CSD domain-containing protein (cey-2), Caenorhabditis elegans [P91306]

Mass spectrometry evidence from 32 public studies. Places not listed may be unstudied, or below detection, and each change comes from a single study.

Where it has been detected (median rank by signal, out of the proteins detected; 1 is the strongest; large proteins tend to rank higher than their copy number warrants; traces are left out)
germline [#24 of 720 (1 study)]
gonad [#59 of 2500 (1 study)]
whole organism [#120 of 3800 (7 studies, 80 to 230)]
whole animal [#160 of 4300 (5 studies, 130 to 280)]
whole worm [#140 of 1400 (1 study)]
whole body [#260 of 3300 (8 studies, middle half 150 to 340)]
adult worm [#220 of 2100 (1 study)]
young adult [#410 of 3000 (4 studies, 160 to 1200)]
intestine [#840 of 2200 (1 study)]
L4 larva [#1100 of 1700 (1 study)]

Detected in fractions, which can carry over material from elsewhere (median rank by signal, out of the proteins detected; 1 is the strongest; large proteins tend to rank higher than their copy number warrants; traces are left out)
whole animal, polysomes [#140 of 2900 (1 study)]
whole-animal lysate, soluble fraction [#520 of 4000 (1 study)]
whole animal, insoluble fraction [#560 of 3900 (1 study)]

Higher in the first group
1-day-old adult Caenorhabditis elegans sek-1 mutant worms | cisplatin (300 ug/ml, 6 h) vs untreated, in sek-1 mutants | 1.3x (n=4)

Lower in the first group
insoluble protein aggregates from Caenorhabditis elegans | day 6 vs day 0, wild type | 1.7x (n=3)
whole adult C. elegans worms | day 15 vs day 1 of adulthood, wild type | 1.6x (n=4)
whole adult C. elegans worms | daf-2(e1370) vs wild type, both at day 15 of adulthood | 1.8x (n=4)
whole adult Caenorhabditis elegans worms fed E. coli HT115 | adult day 12 vs adult day 2, both control RNAi | 1.7x (n=5)
whole wild-type Caenorhabditis elegans worms grown on E. coli | metformin (100 mM) vs untreated, in wild-type worms | 2x (n=3)

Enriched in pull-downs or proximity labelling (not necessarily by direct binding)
RNA pull-downs from UV-crosslinked young adult Caenorhabditis elegans lysates | gfp::lin-41 mRNA pulldown vs no-target control | 14x (n=3)
RNA pull-downs from UV-crosslinked young adult Caenorhabditis elegans lysates | gld-1::gfp mRNA pulldown vs no-target control | 25x (n=3)
RNA pull-downs of endogenous transcripts from UV-crosslinked young adult Caenorhabditis elegans N2 lysates | gld-1 mRNA pulldown vs no-target control | 14x (n=2)
RNA pull-downs of endogenous transcripts from UV-crosslinked young adult Caenorhabditis elegans N2 lysates | lin-41 mRNA pulldown vs no-target control | 9.3x (n=2)
GFP-Trap pull-downs from Caenorhabditis elegans | GCN-1 pull-down vs N2 control | quantified only in GCN-1 IP (n=3)
mixed-stage Caenorhabditis elegans whole-animal lysates, GS-tag affinity purifications | GS::RPM-1 (wild-type or ligase-dead) pull-down vs GS::GFP pull-down | 2.6x (n=6)
oligo(dT) pull-downs from young adult wild-type Caenorhabditis elegans worms | UV-crosslinked vs non-crosslinked oligo(dT) capture, wild type | 4.4x (n=2)

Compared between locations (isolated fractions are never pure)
Caenorhabditis elegans | gonad vs intestine, single-worm tissue | 32x higher (n=6)
Caenorhabditis elegans | gonad vs intestine, tissue pooled from five worms | 6.6x higher (n=4)
Caenorhabditis elegans | gonad vs intestine | 78x higher (n=3)